== Canis lupus NPM1 (Nucleophosmin) ==

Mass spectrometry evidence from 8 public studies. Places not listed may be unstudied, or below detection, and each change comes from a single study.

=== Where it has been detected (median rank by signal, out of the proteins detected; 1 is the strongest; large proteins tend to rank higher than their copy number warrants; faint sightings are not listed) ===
  MDCK cells (Canis lupus familiaris with Influenza A virus) — rank 24 of 1300 (1 study)
  SI-6 cells (Canis lupus familiaris with Influenza A virus) — rank 28 of 1300 (1 study)
  endothelial colony-forming cells — rank 180 of 7200 (1 study)
  mammary tumor — rank 260 of 2000 (1 study)

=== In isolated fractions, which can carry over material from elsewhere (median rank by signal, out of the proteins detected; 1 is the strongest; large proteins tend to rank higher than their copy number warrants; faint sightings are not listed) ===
  MDCK cells, extracellular vesicles — rank 140 of 780 (1 study)
  adipose-derived mesenchymal stem cells, culture medium — rank 130 of 580 (2 studies, 90 to 170)
  jejunum, mucus — rank 330 of 3500 (1 study)
  duodenum, mucus — rank 390 of 3300 (1 study)
  cecum, mucus — rank 430 of 2700 (1 study)
  dog uterine stromal cells, extracellular vesicles — rank 430 of 2200 (1 study)
  ileum, mucus — rank 540 of 3100 (1 study)
  distal colon, mucus — rank 580 of 3600 (1 study)
  proximal colon, mucus — rank 740 of 3200 (1 study)